## CTHT_0035120 Glucose-6-phosphate isomerase, Chaetomium thermophilum [G0S6P5]

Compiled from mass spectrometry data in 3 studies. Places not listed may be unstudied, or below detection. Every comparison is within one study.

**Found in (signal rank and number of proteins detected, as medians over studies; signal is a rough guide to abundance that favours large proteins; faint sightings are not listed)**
- mycelium | rank 170 of 3700 (1 study)
- cultured cells | rank 240 of 5000 (1 study)

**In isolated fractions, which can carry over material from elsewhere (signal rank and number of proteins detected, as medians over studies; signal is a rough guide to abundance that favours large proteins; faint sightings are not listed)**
- cultured cells, high-molecular-weight SEC fractions | rank 420 of 3000 (1 study)